## Canis lupus Glutathione peroxidase (GPX1) [F6XH46]

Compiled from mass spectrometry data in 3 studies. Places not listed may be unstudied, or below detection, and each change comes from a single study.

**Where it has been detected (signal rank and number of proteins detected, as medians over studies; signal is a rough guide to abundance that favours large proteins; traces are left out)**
endothelial colony-forming cells  rank 300 of 7200 (1 study)
mammary tumor  rank 890 of 2000 (1 study)

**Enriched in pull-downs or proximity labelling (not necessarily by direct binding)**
anti-GFP pull-downs from MDCK-C7 cells expressing tagged human claudins or GFP | claudin 1 pull-down vs GFP alone | quantified only in Claudin 1 (n=4)
anti-GFP pull-downs from MDCK-C7 cells expressing tagged human claudins or GFP | claudin 2 pull-down vs GFP alone | quantified only in Claudin 2 (n=4)